**Proteins in exosomes released by uninfected human brain microvascular endothelial cells [1-308 of 1541]**

Exosomes were collected by ultracentrifugation and column purification from the culture supernatant of human brain microvascular endothelial cells (hBMEC). These cells line the capillaries of the blood-brain barrier. This is the uninfected control for a study of how bacterial infection changes the vesicles the cells release.

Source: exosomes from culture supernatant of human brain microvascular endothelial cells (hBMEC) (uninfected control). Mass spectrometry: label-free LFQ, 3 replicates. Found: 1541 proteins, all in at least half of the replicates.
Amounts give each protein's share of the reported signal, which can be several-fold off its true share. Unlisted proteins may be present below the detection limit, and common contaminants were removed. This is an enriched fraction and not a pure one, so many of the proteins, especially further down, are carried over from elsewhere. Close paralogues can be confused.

symbol,description,amount (%),found in,usual location
ACTG1,"Actin, cytoplasmic 2",5.4,3/3,cytoplasm and cytoskeleton
H4C1,Histone H4,5.4,3/3,nucleus and chromosome
H2BC14/H2BC15,Histone H2B type 1-M,4.7,3/3,nucleus and chromosome
H2AC14/H2AC12/H2AC11/…,Histone H2A type 1-J,2.7,3/3,nucleus and chromosome
ANXA2/ANXA2P2,Annexin A2,2.7,3/3,secreted and extracellular space
FN1,Fibronectin,2.1,3/3,secreted and extracellular space
THBS1,Thrombospondin-1,1.6,3/3,secreted and cell surface
H3C15,Histone H3.2,1.5,3/3,nucleus and chromosome
GAPDH,Glyceraldehyde-3-phosphate dehydrogenase,1.4,3/3,cytoplasm and cytosol
AGRN,Agrin,1.4,3/3,secreted and extracellular space
CLTC,Clathrin heavy chain 1,1.2,3/3,cytoplasmic vesicle membrane and membrane
PKM,Pyruvate kinase PKM,1.1,3/3,cytoplasm and nucleus
TUBA1B,Tubulin alpha-1B chain,0.94,3/3,cytoplasm and cytoskeleton
LAMA5,Laminin subunit alpha-5,0.92,3/3,secreted and extracellular space
MYH9,Myosin-9,0.89,3/3,cytoplasm and cytoskeleton
ATP1A1,Sodium/potassium-transporting ATPase subunit alpha-1,0.88,3/3,cell membrane and basolateral cell membrane
HSP90AB1,Heat shock protein HSP 90-beta,0.87,3/3,cytoplasm and melanosome
SLC3A2,Amino acid transporter heavy chain SLC3A2,0.83,3/3,apical cell membrane and cell membrane
PDCD6IP,Programmed cell death 6-interacting protein,0.82,3/3,cytoplasm and cytosol
HSPA8,Heat shock cognate 71 kDa protein,0.8,3/3,cytoplasm and melanosome
H1-4,Histone H1.4,0.79,3/3,nucleus and chromosome
ITGB1,Integrin beta-1,0.75,3/3,cell membrane and cell projection
MDK,Midkine,0.69,3/3,secreted
TNC,,0.65,3/3,
DYNC1H1,Cytoplasmic dynein 1 heavy chain 1,0.6,3/3,cytoplasm and cytoskeleton
H1-5,Histone H1.5,0.6,3/3,nucleus and chromosome
TUBB4B,Tubulin beta-4B chain,0.59,3/3,cytoplasm and cytoskeleton
FASN,Fatty acid synthase,0.59,3/3,cytoplasm and melanosome
EEF1A1,Elongation factor 1-alpha 1,0.57,3/3,cytoplasm and nucleus
FLNA,Filamin-A,0.56,3/3,cytoplasm and cell cortex
ITGA3,Integrin alpha-3,0.53,3/3,cell membrane and cell projection
LAMB2,Laminin subunit beta-2,0.53,3/3,secreted and extracellular space
VCP,Transitional endoplasmic reticulum ATPase,0.52,3/3,cytoplasm and cytosol
RPS27A,Ubiquitin-ribosomal protein eS31 fusion protein,0.49,3/3,cytoplasm and nucleus
LGALS3BP,Galectin-3-binding protein,0.49,3/3,secreted and extracellular space
IQGAP1,Ras GTPase-activating-like protein IQGAP1,0.48,3/3,cell membrane and nucleus
VIM,Vimentin,0.47,3/3,cytoplasm and cytoskeleton
ANXA1,Annexin A1,0.46,3/3,nucleus and cytoplasm
CCT8,T-complex protein 1 subunit theta,0.42,3/3,cytoplasm and cytoskeleton
SDCBP,Syntenin-1,0.41,3/3,cell junction and focal adhesion
COL18A1,Collagen alpha-1(XVIII) chain,0.41,3/3,secreted and extracellular space
GNB2,Guanine nucleotide-binding protein G(I)/G(S)/G(T) subunit beta-2,0.39,3/3,cytoplasm and perinuclear region
LAMC1,Laminin subunit gamma-1,0.38,3/3,secreted and extracellular space
CSE1L,Exportin-2,0.38,3/3,cytoplasm and nucleus
CD59,CD59 glycoprotein,0.37,3/3,cell membrane and secreted
CCT3,T-complex protein 1 subunit gamma,0.36,3/3,cytoplasm
AHNAK,Neuroblast differentiation-associated protein AHNAK,0.35,3/3,nucleus
PRDX1,Peroxiredoxin-1,0.35,3/3,cytoplasm and melanosome
VCAN,Versican core protein,0.33,3/3,secreted and extracellular space
RPS3A,Small ribosomal subunit protein eS1,0.33,3/3,cytoplasm and nucleus
YWHAE,14-3-3 protein epsilon,0.33,3/3,nucleus and cytoplasm
EEF2,Elongation factor 2,0.32,3/3,cytoplasm and nucleus
GANAB,Neutral alpha-glucosidase AB,0.32,3/3,endoplasmic reticulum and Golgi
MYOF,Myoferlin,0.32,3/3,cell membrane and nucleus
SLC7A5,Large neutral amino acids transporter small subunit 1,0.32,3/3,apical cell membrane and cell membrane
CD44,CD44 antigen,0.31,3/3,cell membrane and cell projection
CLU,Clusterin,0.29,3/3,secreted and cytoplasm
RPL35A,Large ribosomal subunit protein eL33,0.29,3/3,cytoplasm
CD151,CD151 antigen,0.29,3/3,cell membrane
ENO1,Alpha-enolase,0.29,3/3,cytoplasm and cell membrane
RPS6,Small ribosomal subunit protein eS6,0.28,3/3,cytoplasm and nucleus
UBA1,Ubiquitin-like modifier-activating enzyme 1,0.28,3/3,cytoplasm and mitochondrion
HSPA1B/HSPA1A,Heat shock 70 kDa protein 1B,0.28,3/3,cytoplasm and cytoskeleton
PLEC,Plectin,0.27,3/3,cytoplasm and cytoskeleton
MYO1C,Unconventional myosin-Ic,0.27,3/3,cytoplasm and nucleus
ADAM10,Disintegrin and metalloproteinase domain-containing protein 10,0.26,3/3,cell membrane and Golgi
CD63,CD63 antigen,0.26,3/3,cell membrane and lysosome
CD9,CD9 antigen,0.26,3/3,cell membrane and membrane
EGFR,Epidermal growth factor receptor,0.26,3/3,cell membrane and endoplasmic reticulum
TGM2,Protein-glutamine gamma-glutamyltransferase 2,0.25,3/3,cytoplasm and cytosol
ACTBL2,Beta-actin-like protein 2,0.25,2/3,cytoplasm and cytoskeleton
RPL4,Large ribosomal subunit protein uL4,0.25,3/3,cytoplasm
GNAI2,Guanine nucleotide-binding protein G(i) subunit alpha-2,0.25,3/3,cytoplasm and cytoskeleton
RPS13,Small ribosomal subunit protein uS15,0.25,3/3,cytoplasm and nucleus
PFN1,Profilin-1,0.25,3/3,cytoplasm and cytoskeleton
RPS2,Small ribosomal subunit protein uS5,0.25,3/3,cytoplasm and nucleus
MVP,Major vault protein,0.25,3/3,cytoplasm and nucleus
RPS3,Small ribosomal subunit protein uS3,0.24,3/3,cytoplasm and nucleus
MFGE8,Lactadherin,0.24,3/3,membrane and secreted
ANXA5,Annexin A5,0.24,3/3,
MSN,Moesin,0.23,3/3,cell membrane and cytoplasm
S100A6,Protein S100-A6,0.23,3/3,nucleus and cytoplasm
CCT7,T-complex protein 1 subunit eta,0.22,3/3,cytoplasm
FLNB,Filamin-B,0.22,3/3,cytoplasm and cell cortex
RPS16,Small ribosomal subunit protein uS9,0.22,3/3,cytoplasm and nucleus
ACTA1/ACTC1/ACTG2/…,"Actin, alpha skeletal muscle",0.22,3/3,cytoplasm and cytoskeleton
ACLY,ATP-citrate synthase,0.22,3/3,cytoplasm and cytosol
PRKDC,DNA-dependent protein kinase catalytic subunit,0.22,3/3,nucleus and nucleolus
CCT2,T-complex protein 1 subunit beta,0.22,3/3,cytoplasm
TLN1,Talin-1,0.21,3/3,cell projection and ruffle membrane
CALM3/CALM2/CALM1,Calmodulin-3,0.21,3/3,cytoplasm and cytoskeleton
ACTB,"Actin, cytoplasmic 1",0.21,3/3,cytoplasm and cytoskeleton
NQO1,NAD(P)H dehydrogenase [quinone] 1,0.2,3/3,cytoplasm and cytosol
ALDOA,Fructose-bisphosphate aldolase A,0.2,3/3,cytoplasm and myofibril
RPS9,Small ribosomal subunit protein uS4,0.2,3/3,cytoplasm and nucleus
CCT6A,T-complex protein 1 subunit zeta,0.2,3/3,cytoplasm
RPS18,Small ribosomal subunit protein uS13,0.2,3/3,cytoplasm
PPIA,Peptidyl-prolyl cis-trans isomerase A,0.2,3/3,cytoplasm and secreted
H1-0,Histone H1.0,0.2,3/3,nucleus and chromosome
RAC1/RAC2,Ras-related C3 botulinum toxin substrate 1,0.2,3/3,cell membrane and melanosome
RPL7A,Large ribosomal subunit protein eL8,0.19,3/3,cytoplasm
MACROH2A1,Core histone macro-H2A.1,0.18,3/3,nucleus and chromosome
BASP1,Brain acid soluble protein 1,0.18,3/3,cell membrane and cell projection
RPS11,Small ribosomal subunit protein uS17,0.18,3/3,cytoplasm and nucleus
XRCC6,X-ray repair cross-complementing protein 6,0.18,3/3,nucleus and chromosome
LGALS1,Galectin-1,0.18,3/3,secreted and extracellular space
LDHA,L-lactate dehydrogenase A chain,0.18,3/3,cytoplasm
SLC1A5,Neutral amino acid transporter B(0),0.18,3/3,cell membrane and melanosome
CCT5,T-complex protein 1 subunit epsilon,0.18,3/3,cytoplasm and cytoskeleton
EDIL3,EGF-like repeat and discoidin I-like domain-containing protein 3,0.18,3/3,secreted
YWHAZ,14-3-3 protein zeta/delta,0.18,3/3,cytoplasm and melanosome
TUBB,Tubulin beta chain,0.17,3/3,cytoplasm and cytoskeleton
EHD1,EH domain-containing protein 1,0.17,3/3,recycling endosome membrane and early endosome membrane
TCP1,T-complex protein 1 subunit alpha,0.17,3/3,cytoplasm and cytosol
RPS8,Small ribosomal subunit protein eS8,0.17,3/3,cytoplasm and membrane
BSG,Basigin,0.17,3/3,melanosome and cell membrane
CCT4,T-complex protein 1 subunit delta,0.17,3/3,cytoplasm and melanosome
RAN,GTP-binding nuclear protein Ran,0.17,3/3,nucleus and cytoplasm
PSMD2,26S proteasome non-ATPase regulatory subunit 2,0.16,3/3,
RPL3,Large ribosomal subunit protein uL3,0.16,3/3,nucleus and nucleolus
RPS4X/RPS4Y1,"Small ribosomal subunit protein eS4, X isoform",0.16,3/3,cytoplasm and nucleus
NID1,Nidogen-1,0.16,3/3,secreted and extracellular space
ANXA11,Annexin A11,0.16,3/3,cytoplasm and melanosome
RPL18,Large ribosomal subunit protein eL18,0.16,3/3,cytoplasm and cytosol
HSP90AA1,Heat shock protein HSP 90-alpha,0.16,3/3,nucleus and cytoplasm
VPS35,Vacuolar protein sorting-associated protein 35,0.16,3/3,cytoplasm and membrane
HSPG2,Basement membrane-specific heparan sulfate proteoglycan core protein,0.16,3/3,secreted and extracellular space
FBLN1,Fibulin-1,0.16,3/3,
EEF1G,Elongation factor 1-gamma,0.16,3/3,
RPSA,Small ribosomal subunit protein uS2,0.15,3/3,cell membrane and cytoplasm
DHX9,ATP-dependent RNA helicase A,0.15,3/3,nucleus and nucleoplasm
CD81,CD81 antigen,0.15,3/3,cell membrane and basolateral cell membrane
RHOA,Transforming protein RhoA,0.15,3/3,cell membrane and cytoplasm
TOP1,DNA topoisomerase 1,0.14,3/3,nucleus and nucleolus
AHCY,Adenosylhomocysteinase,0.14,3/3,cytoplasm and melanosome
RPLP0,Large ribosomal subunit protein uL10,0.14,3/3,nucleus and cytoplasm
RPS25,Small ribosomal subunit protein eS25,0.14,3/3,cytoplasm
CLIC1,Chloride intracellular channel protein 1,0.14,3/3,nucleus and cytoplasm
H2AZ2/H2AZ1,Histone H2A.V,0.14,3/3,nucleus and chromosome
ANXA6,Annexin A6,0.14,3/3,cytoplasm and melanosome
IST1,IST1 homolog,0.14,3/3,cytoplasmic vesicle and cytoplasm
RPS5,Small ribosomal subunit protein uS7,0.14,3/3,cytoplasm and nucleus
EPHA2,Ephrin type-A receptor 2,0.14,3/3,cell membrane and cell projection
ACTN4,Alpha-actinin-4,0.14,3/3,nucleus and cytoplasm
RAP1B/RAP1BL,Ras-related protein Rap-1b,0.13,3/3,cell membrane and cytoplasm
EIF4A1,Eukaryotic initiation factor 4A-I,0.13,3/3,cytoplasm and perinuclear region
RPL18A,Large ribosomal subunit protein eL20,0.13,3/3,cytoplasm
MARCKS,Myristoylated alanine-rich C-kinase substrate,0.13,3/3,cell membrane and cytoplasm
MTHFD1,"C-1-tetrahydrofolate synthase, cytoplasmic",0.13,3/3,cytoplasm
RACK1,Small ribosomal subunit protein RACK1,0.13,3/3,cell membrane and cytoplasm
PFKP,"ATP-dependent 6-phosphofructokinase, platelet type",0.13,3/3,cytoplasm
KRT8,"Keratin, type II cytoskeletal 8",0.13,3/3,cytoplasm and nucleus
PSMA6,Proteasome subunit alpha type-6,0.13,3/3,cytoplasm and nucleus
LDHB,L-lactate dehydrogenase B chain,0.13,3/3,cytoplasm and mitochondrion
NPM1,Nucleophosmin,0.12,3/3,nucleus and nucleolus
RPL6,Large ribosomal subunit protein eL6,0.12,3/3,cytoplasm and cytosol
RPL7,Large ribosomal subunit protein uL30,0.12,3/3,cytoplasm
DKFZp686J1372,Tyrosine-protein kinase receptor,0.12,3/3,
PSMC2,26S proteasome regulatory subunit 7,0.12,3/3,cytoplasm
RAB10,Ras-related protein Rab-10,0.12,3/3,cytoplasmic vesicle membrane and Golgi
RPL11,Large ribosomal subunit protein uL5,0.12,3/3,nucleus and nucleolus
KRT18,"Keratin, type I cytoskeletal 18",0.12,3/3,nucleus and cytoplasm
RPLP2,Large ribosomal subunit protein P2,0.12,3/3,
SPTAN1,"Spectrin alpha chain, non-erythrocytic 1",0.12,3/3,cytoplasm and cytoskeleton
PARP1,Poly [ADP-ribose] polymerase 1,0.12,3/3,chromosome and nucleus
DNAJA1,DnaJ homolog subfamily A member 1,0.12,3/3,membrane and cytoplasm
PSMA1,Proteasome subunit alpha type-1,0.12,3/3,cytoplasm and nucleus
DARS1,"Aspartate--tRNA ligase, cytoplasmic",0.12,3/3,cytoplasm and cytosol
NCKAP1,Nck-associated protein 1,0.11,3/3,cell membrane and cell projection
SMC4,Structural maintenance of chromosomes protein 4,0.11,3/3,nucleus and cytoplasm
SLC38A2,Sodium-coupled neutral amino acid symporter 2,0.11,3/3,cell membrane
STOM,Stomatin,0.11,3/3,cell membrane and cytoplasm
TSPAN4,Tetraspanin-4,0.11,3/3,cell membrane
GPRC5A,Retinoic acid-induced protein 3,0.11,3/3,cell membrane and cytoplasmic vesicle membrane
PSMA7,Proteasome subunit alpha type-7,0.11,3/3,cytoplasm and nucleus
FSCN1,Fascin,0.11,3/3,cytoplasm and cytosol
ITGAV,Integrin alpha-V,0.11,3/3,cell membrane and cell junction
GNAS,Guanine nucleotide-binding protein G(s) subunit alpha isoforms short,0.11,3/3,cell membrane
S100A11,Protein S100-A11,0.11,3/3,cytoplasm and nucleus
CPNE8,Copine-8,0.11,3/3,
TPI1,Triosephosphate isomerase,0.11,3/3,cytoplasm
ATP1B3,Sodium/potassium-transporting ATPase subunit beta-3,0.11,3/3,apical cell membrane and basolateral cell membrane
PSMD1,26S proteasome non-ATPase regulatory subunit 1,0.11,3/3,
CAV1,Caveolin-1,0.11,3/3,Golgi and cell membrane
CFL1,Cofilin-1,0.1,3/3,nucleus and cytoplasm
RUVBL1,RuvB-like 1,0.1,3/3,nucleus and nucleoplasm
CNP,"2',3'-cyclic-nucleotide 3'-phosphodiesterase",0.1,3/3,membrane and melanosome
MYL6,Myosin light polypeptide 6,0.1,3/3,
COPA,Coatomer subunit alpha,0.1,3/3,cytoplasm and Golgi
PGK1,Phosphoglycerate kinase 1,0.1,3/3,cytoplasm and cytosol
RUVBL2,RuvB-like 2,0.099,3/3,nucleus and nucleoplasm
GNG12,Guanine nucleotide-binding protein G(I)/G(S)/G(O) subunit gamma-12,0.099,3/3,cell membrane
XRCC5,X-ray repair cross-complementing protein 5,0.098,3/3,nucleus and nucleolus
HNRNPA2B1,Heterogeneous nuclear ribonucleoproteins A2/B1,0.098,3/3,nucleus and nucleoplasm
IARS1,"Isoleucine--tRNA ligase, cytoplasmic",0.098,3/3,cytoplasm and cytosol
RPL13,Large ribosomal subunit protein eL13,0.097,3/3,cytoplasm
HLA-A,"HLA class I histocompatibility antigen, A alpha chain",0.097,3/3,cell membrane and endoplasmic reticulum
PRMT1,Protein arginine N-methyltransferase 1,0.096,3/3,nucleus and nucleoplasm
EZR,Ezrin,0.096,3/3,apical cell membrane and cell projection
PLOD3,Multifunctional procollagen lysine hydroxylase and glycosyltransferase LH3,0.095,3/3,rough endoplasmic reticulum and endoplasmic reticulum
PSMA5,Proteasome subunit alpha type-5,0.094,3/3,cytoplasm and nucleus
KIF23,Kinesin-like protein KIF23,0.094,3/3,nucleus and cytoplasm
RPL10,Ribosomal protein L10,0.094,3/3,
GNB1,Guanine nucleotide-binding protein G(I)/G(S)/G(T) subunit beta-1,0.093,3/3,
RPL8,Large ribosomal subunit protein uL2,0.092,3/3,cytoplasm
RPS15A,Small ribosomal subunit protein uS8,0.092,3/3,cytoplasm and nucleus
KPNB1,Importin subunit beta-1,0.091,3/3,cytoplasm and nucleus
RAB1A,Ras-related protein Rab-1A,0.09,3/3,Golgi and endoplasmic reticulum
RPL34,Large ribosomal subunit protein eL34,0.089,3/3,cytoplasm and cytosol
EPRS1,Bifunctional glutamate/proline--tRNA ligase,0.089,3/3,cytoplasm and cytosol
CCN1,CCN family member 1,0.089,3/3,secreted
CEP55,Centrosomal protein of 55 kDa,0.089,3/3,cytoplasm and cytoskeleton
PPP1CA,Serine/threonine-protein phosphatase PP1-alpha catalytic subunit,0.087,3/3,cytoplasm and nucleus
PSMB6,Proteasome subunit beta type-6,0.086,3/3,cytoplasm and nucleus
AP2M1,AP-2 complex subunit mu,0.086,3/3,cell membrane and membrane
PSMD13,26S proteasome non-ATPase regulatory subunit 13,0.086,3/3,
B2M,Beta-2-microglobulin,0.085,3/3,secreted and cell surface
RPL15,Large ribosomal subunit protein eL15,0.085,3/3,cytoplasm
RPL5,Large ribosomal subunit protein uL18,0.085,3/3,cytoplasm and nucleus
RPL13A,Large ribosomal subunit protein uL13,0.084,3/3,cytoplasm
DNAJA2,DnaJ homolog subfamily A member 2,0.084,3/3,membrane
PSMC3,26S proteasome regulatory subunit 6A,0.083,3/3,cytoplasm and nucleus
CLTA,Clathrin light chain A,0.083,3/3,cytoplasmic vesicle membrane and membrane
ICAM1,Intercellular adhesion molecule 1,0.081,3/3,membrane
VARS1,Valine--tRNA ligase,0.08,3/3,
TSPAN14,Tetraspanin-14,0.08,3/3,cell membrane
PSMB3,Proteasome subunit beta type-3,0.08,3/3,cytoplasm and nucleus
RPL27A,Large ribosomal subunit protein uL15,0.08,3/3,cytoplasm
PSMD12,26S proteasome non-ATPase regulatory subunit 12,0.078,3/3,
CAP1,Adenylyl cyclase-associated protein 1,0.078,3/3,cell membrane
HNRNPU,Heterogeneous nuclear ribonucleoprotein U,0.078,3/3,nucleus and chromosome
ARF1/ARF3,ADP-ribosylation factor 1,0.078,3/3,Golgi and synapse
NIBAN2,Protein Niban 2,0.078,3/3,cytoplasm and cytosol
PSMD3,26S proteasome non-ATPase regulatory subunit 3,0.077,3/3,
SLC16A1,Monocarboxylate transporter 1,0.077,3/3,
PSMA3,Proteasome subunit alpha type-3,0.075,3/3,cytoplasm and nucleus
GDI2,Rab GDP dissociation inhibitor beta,0.074,3/3,cytoplasm and membrane
LAMB1,Laminin subunit beta-1,0.073,3/3,secreted and extracellular space
PDCD6,Programmed cell death protein 6,0.073,3/3,endoplasmic reticulum and cytoplasmic vesicle
RPS26/RPS26P11,Small ribosomal subunit protein eS26,0.073,3/3,cytoplasm and cytosol
H3-7,Histone H3-7,0.071,3/3,nucleus and chromosome
RPL17,Large ribosomal subunit protein uL22,0.071,3/3,cytoplasm
TKT,Transketolase,0.07,3/3,
PSMC1,26S proteasome regulatory subunit 4,0.07,3/3,cytoplasm and nucleus
RPL36,Large ribosomal subunit protein eL36,0.07,3/3,cytoplasm and cytosol
ACTN1,Alpha-actinin-1,0.069,3/3,cytoplasm and cytoskeleton
BANF1,Barrier-to-autointegration factor,0.069,3/3,nucleus and chromosome
NCL,Nucleolin,0.069,3/3,nucleus and nucleolus
TPP2,Tripeptidyl-peptidase 2,0.068,3/3,cytoplasm and nucleus
YWHAB,14-3-3 protein beta/alpha,0.068,3/3,cytoplasm and melanosome
SLCO4A1,Solute carrier organic anion transporter family member 4A1,0.067,3/3,cell membrane
VAT1,Synaptic vesicle membrane protein VAT-1 homolog,0.067,3/3,cytoplasm and mitochondrion
AKAP12,A-kinase anchor protein 12,0.067,3/3,cytoplasm and cell cortex
PLOD1,"Procollagen-lysine,2-oxoglutarate 5-dioxygenase 1",0.067,3/3,rough endoplasmic reticulum membrane
GARS1,Glycine--tRNA ligase,0.066,3/3,cytoplasm and cell projection
PSMD11,26S proteasome non-ATPase regulatory subunit 11,0.066,3/3,nucleus and cytoplasm
PSMD6,26S proteasome non-ATPase regulatory subunit 6,0.065,3/3,
HSPB1,Heat shock protein beta-1,0.065,3/3,cytoplasm and nucleus
EHD2,EH domain-containing protein 2,0.065,3/3,cell membrane and membrane
PSMB5,Proteasome subunit beta type-5,0.064,3/3,cytoplasm and nucleus
SPTBN1,"Spectrin beta chain, non-erythrocytic 1",0.064,3/3,cytoplasm and cytoskeleton
PSMB1,Proteasome subunit beta type-1,0.064,3/3,cytoplasm and nucleus
HSPD1,"60 kDa heat shock protein, mitochondrial",0.064,3/3,mitochondrion
ACTR3,Actin-related protein 3,0.064,3/3,cytoplasm and cytoskeleton
PSMB7,Proteasome subunit beta type-7,0.064,3/3,cytoplasm and nucleus
PSMA4,Proteasome subunit alpha type-4,0.064,3/3,cytoplasm and nucleus
EIF3A,Eukaryotic translation initiation factor 3 subunit A,0.063,3/3,cytoplasm
VCL,Vinculin,0.063,3/3,cell membrane and cell junction
AARS1,"Alanine--tRNA ligase, cytoplasmic",0.062,3/3,cytoplasm and nucleus
TSPAN6,Tetraspanin-6,0.062,3/3,membrane
SF3B3,Splicing factor 3B subunit 3,0.062,3/3,nucleus
GNG5,Guanine nucleotide-binding protein G(I)/G(S)/G(O) subunit gamma-5,0.061,3/3,cell membrane
TAGLN2,Transgelin-2,0.061,3/3,
S100A10,Protein S100-A10,0.061,3/3,
TSG101,Tumor susceptibility gene 101 protein,0.061,3/3,cytoplasm and early endosome membrane
HSPA5,Endoplasmic reticulum chaperone BiP,0.061,3/3,endoplasmic reticulum and melanosome
CYFIP1,Cytoplasmic FMR1-interacting protein 1,0.061,3/3,cytoplasm and perinuclear region
PSMC5,26S proteasome regulatory subunit 8,0.06,3/3,cytoplasm and nucleus
ANXA7,Annexin A7,0.06,3/3,
TXN,Thioredoxin,0.06,3/3,nucleus and cytoplasm
COL4A2,Collagen alpha-2(IV) chain,0.06,3/3,secreted and extracellular space
PYGL,"Glycogen phosphorylase, liver form",0.059,3/3,cytoplasm and cytosol
PLP2,Proteolipid protein 2,0.059,2/3,membrane
HNRNPC,Heterogeneous nuclear ribonucleoproteins C1/C2,0.059,3/3,nucleus
RPS14,Small ribosomal subunit protein uS11,0.059,3/3,cytoplasm and nucleus
CHMP2A,Charged multivesicular body protein 2a,0.059,3/3,late endosome membrane and nucleus
ANXA4,Annexin A4,0.058,3/3,zymogen granule membrane
MYL12A/MYL12B/MYL9,Myosin regulatory light chain 12A,0.058,3/3,
SNRNP200,U5 small nuclear ribonucleoprotein 200 kDa helicase,0.057,3/3,nucleus
PRPF8,Pre-mRNA-processing-splicing factor 8,0.057,3/3,nucleus
GNAI3,Guanine nucleotide-binding protein G(i) subunit alpha-3,0.057,3/3,cytoplasm and cell membrane
PYGB,"Glycogen phosphorylase, brain form",0.057,3/3,
RRAS,Ras-related protein R-Ras,0.056,3/3,cell membrane
RPL30,Large ribosomal subunit protein eL30,0.056,3/3,cytoplasm
RPS17,Small ribosomal subunit protein eS17,0.056,3/3,cytoplasm and nucleus
PLXNB2,Plexin-B2,0.056,3/3,cell membrane
CHMP1A,Charged multivesicular body protein 1a,0.055,3/3,cytoplasm and endosome membrane
SFN,14-3-3 protein sigma,0.055,3/3,cytoplasm and nucleus
PPP2R1A,Serine/threonine-protein phosphatase 2A 65 kDa regulatory subunit A alpha isoform,0.055,3/3,cytoplasm and nucleus
RPL24,Large ribosomal subunit protein eL24,0.055,3/3,cytoplasm
KIF5B,Kinesin-1 heavy chain,0.054,3/3,cytoplasm and cytoskeleton
PAICS,Bifunctional phosphoribosylaminoimidazole carboxylase/phosphoribosylaminoimidazole succinocarboxamide synthetase,0.054,3/3,
TRIM28,Transcription intermediary factor 1-beta,0.053,3/3,nucleus
RPS27,Small ribosomal subunit protein eS27,0.053,3/3,cytoplasm and nucleus
PSMB4,Proteasome subunit beta type-4,0.053,3/3,cytoplasm and nucleus
RECQL,ATP-dependent DNA helicase Q1,0.053,3/3,nucleus
RACGAP1,Rac GTPase-activating protein 1,0.052,3/3,nucleus and cytoplasm
SLC16A3,Monocarboxylate transporter 4,0.052,3/3,cell membrane and basolateral cell membrane

Several classic small-vesicle proteins are present, including Alix (PDCD6IP), syntenin-1 (SDCBP), CD59 and integrins. So are basement-membrane and matrix proteins that endothelial cells secrete, such as agrin, laminin α5, β2 and γ1, fibronectin and thrombospondin-1. Histones rank very high, which often means nucleosomal material or other particles were co-isolated with the vesicles.